Title: Sus scrofa YTHDF2 (YTH N6-methyladenosine RNA binding protein 2) [A0A287AD32]

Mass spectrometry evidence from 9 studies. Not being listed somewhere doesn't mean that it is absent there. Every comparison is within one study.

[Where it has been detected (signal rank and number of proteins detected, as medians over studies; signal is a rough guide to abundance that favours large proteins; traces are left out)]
stomach fundus | #560 of 2400 (1 study)
ileum | #990 of 3300 (1 study)
duodenum | #1400 of 3500 (1 study)
oocytes | #1000 of 1700 (1 study)
left ventricle | #1800 of 5000 (1 study)
left atrium | #1900 of 5200 (1 study)
right ventricle | #1900 of 5000 (1 study)
endometrium | #2000 of 5100 (1 study)
stomach pylorus | #1500 of 3000 (1 study)
right atrium | #2000 of 5200 (1 study)
cecum | #1700 of 3500 (1 study)
lung | #2300 of 6100 (1 study)
pancreatic ductal organoids | #2800 of 8300 (1 study)
distal colon | #1900 of 3200 (1 study)
granulosa cells | #2500 of 4300 (1 study)
anterior pituitary cells | #3800 of 6400 (1 study)
liver | #3700 of 5600 (1 study)